## Trypanosoma cruzi Proteasome regulatory non-ATPase subunit, putative (Tc00.1047053509611.160)

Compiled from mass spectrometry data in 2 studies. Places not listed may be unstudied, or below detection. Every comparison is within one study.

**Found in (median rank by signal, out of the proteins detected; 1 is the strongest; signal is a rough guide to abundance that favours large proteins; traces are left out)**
cultured cells; #660 of 1900 (1 study)
cultured cells; #740 of 1900 (1 study)
amastigotes; #1400 of 4700 (1 study)
epimastigotes; #1900 of 7500 (1 study)
trypomastigotes; #1400 of 3400 (1 study)